PA1342, L-glutamate/L-aspartate-binding protein in Pseudomonas aeruginosa [Q9I402]

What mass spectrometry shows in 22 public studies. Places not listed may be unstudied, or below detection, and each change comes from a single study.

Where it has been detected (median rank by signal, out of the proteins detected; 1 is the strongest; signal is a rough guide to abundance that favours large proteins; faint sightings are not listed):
intracellular in epithelial cells (Pseudomonas aeruginosa with Homo sapiens) | no. 120 of 4200 (1 study)
cultured cells | no. 90 of 2300 (14 studies, middle half 47 to 350)
cultured cells (Pseudomonas aeruginosa with Pseudomonas phage phiKZ) | no. 360 of 3000 (2 studies, 280 to 440)
cultured cells (Pseudomonas aeruginosa with Pseudomonas phage WCHPA-P1) | no. 480 of 3400 (1 study)
cultured cells (Pseudomonas aeruginosa with Achromobacter xylosoxidans) | no. 350 of 840 (1 study)

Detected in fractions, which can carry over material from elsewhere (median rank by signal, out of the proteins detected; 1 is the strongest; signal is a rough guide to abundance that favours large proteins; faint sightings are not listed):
cultured cells, culture medium | no. 20 of 440 (3 studies, 3 to 45)
cultured cells, culture medium (Pseudomonas aeruginosa with Achromobacter xylosoxidans) | no. 44 of 300 (1 study)
cultured cells, membranes | no. 160 of 3600 (1 study)
cultured cells, cell surface | no. 99 of 930 (1 study)
cultured cells, soluble fraction | no. 260 of 2200 (1 study)

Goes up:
hydrogen peroxide (2 h) vs untreated 2 h control — Pseudomonas aeruginosa clinical isolate LESB58 grown in cation-adjusted Mueller-Hinton broth — 2.1× (n=4)

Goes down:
aztreonam (4 h) vs untreated 4 h control — Pseudomonas aeruginosa clinical isolate LESB58 grown in cation-adjusted Mueller-Hinton broth — 10× (n=4)
carbenicillin (4 h) vs untreated 4 h control — Pseudomonas aeruginosa clinical isolate LESB58 grown in cation-adjusted Mueller-Hinton broth — 5.5× (n=4)
piperacillin (4 h) vs untreated 4 h control — Pseudomonas aeruginosa clinical isolate LESB58 grown in cation-adjusted Mueller-Hinton broth — 7.8× (n=4)
carbenicillin (4 h) vs untreated 4 h control — Pseudomonas aeruginosa clinical isolate LESlike1 grown in cation-adjusted Mueller-Hinton broth — 2.1× (n=4)

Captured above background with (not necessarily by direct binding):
heme probe IW02 vs DMSO — probe-labelled, biotin-enriched proteins from Pseudomonas aeruginosa PAO1 cells — 5.5× (n=4)